YPR010C-A (UPF0495 protein YPR010C-A) in Saccharomyces cerevisiae [A5Z2X5]

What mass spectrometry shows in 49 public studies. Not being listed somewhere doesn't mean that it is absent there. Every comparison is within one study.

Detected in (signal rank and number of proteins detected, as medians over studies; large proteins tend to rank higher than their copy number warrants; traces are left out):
- meiotic cells: no. 280 of 2600 (1 study)
- cultured cells: no. 890 of 3400 (35 studies, middle half 530 to 1300)

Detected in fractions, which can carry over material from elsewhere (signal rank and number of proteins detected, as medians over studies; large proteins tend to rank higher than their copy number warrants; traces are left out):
- cultured cells, 3,000 g pellet: no. 220 of 3900 (1 study)
- cultured cells, mitochondria: no. 270 of 2000 (4 studies, 130 to 370)
- cultured cells, 1,000 g pellet: no. 390 of 3900 (1 study)
- cultured cells, nucleus: no. 440 of 3300 (1 study)
- cultured cells, 6,000 g pellet: no. 560 of 4000 (1 study)
- cultured cells, vacuoles: no. 460 of 2000 (1 study)
- cultured cells, insoluble fraction: no. 700 of 3200 (1 study)

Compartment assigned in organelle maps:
- mitochondrion (UniProt gives cytoplasm and membrane): yeast cells

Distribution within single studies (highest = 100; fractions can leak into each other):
- fractions of cultured cells: 3,000 g pellet 100, 1,000 g pellet 49, 6,000 g pellet 28, 12,000 g pellet 1

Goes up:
- glycerol-evolved clones vs parental strain, grown in the glycerol evolution medium — diploid wine yeast Saccharomyces cerevisiae cultures grown in the glycerol evolution medium (glycerol, phenylalanine, threonine) — 1.8x (n=3)
- oleate vs glucose as carbon source — whole cells of Saccharomyces cerevisiae strain BY4741 — 1.8x (n=4)

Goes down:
- replicatively aged vs young cells, both under caloric restriction — whole-cell extracts of Saccharomyces cerevisiae cells sorted by replicative age — 11x (n=3)
- 37 °C for 60 min vs 25 °C, Hsf1-depleted Msn2/4-deleted cells — Saccharomyces cerevisiae cells — 1.9x (n=3)
- 2 h recovery vs YPE growth, wild type — Saccharomyces cerevisiae cells — 1.9x (n=3)
- 10 h vs 0 h in sporulation medium — diploid SK1 budding yeast cells — 1.7x (n=3)
- PMR1 deletion vs wild type — Saccharomyces cerevisiae cells grown on synthetic minimal glucose medium for 24 h — 1.7x (n=3)
- atg13 deletion vs wild type, both under nitrogen starvation — Saccharomyces cerevisiae W303-derived yeast cells — 1.6x (n=3)
- atg13 pho81 double deletion vs wild type, both under nitrogen starvation — Saccharomyces cerevisiae W303-derived yeast cells — 2x (n=3)
- 8 mM DTT (2 h) vs untreated — whole-cell homogenate of Saccharomyces cerevisiae (strain SSY122) cells grown in SCD medium — 2x (n=3)

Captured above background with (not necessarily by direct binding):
- Mic60-PA pull-down vs untagged wild-type control — Protein A affinity purifications from Saccharomyces cerevisiae mitochondria — 4.4x (n=4)
- Psd1-His vs untagged wild type — Psd1-His containing complexes from mitochondria of Saccharomyces cerevisiae — 4.4x (n=4)
- intermembrane space APEX vs no APEX, wild type — streptavidin pull-downs of biotinylated proteins from isolated mitochondria of Saccharomyces cerevisiae — quantified only in WT IMS-APEX (n=4)